**SPAPB1E7.04c – Chitinase-like protein PB1E7.04c, Schizosaccharomyces pombe**

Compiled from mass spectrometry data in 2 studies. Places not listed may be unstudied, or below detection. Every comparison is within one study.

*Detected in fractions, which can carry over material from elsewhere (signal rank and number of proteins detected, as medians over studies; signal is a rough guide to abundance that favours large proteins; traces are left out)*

cultured cells, culture medium — #22 of 2800 (1 study)

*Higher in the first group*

thiamine (3 h, slp1 repression) vs no thiamine (3 h) [fission yeast p41-nmt1:slp1 cells grown in EMM]: 9.5x (n=4)
thiamine (4 h, slp1 repression) vs 0 h [fission yeast p41-nmt1:slp1 cells grown in EMM]: 12x (n=4)
thiamine (5 h, slp1 repression) vs 0 h [fission yeast p41-nmt1:slp1 cells grown in EMM]: 13x (n=4)
thiamine (6 h, slp1 repression) vs 0 h [fission yeast p41-nmt1:slp1 cells grown in EMM]: 12x (n=4)
phosphate starvation for 12 h vs phosphate-replete medium [culture medium of Schizosaccharomyces pombe cells grown in defined synthetic medium for 12 h]: 5.5x (n=3)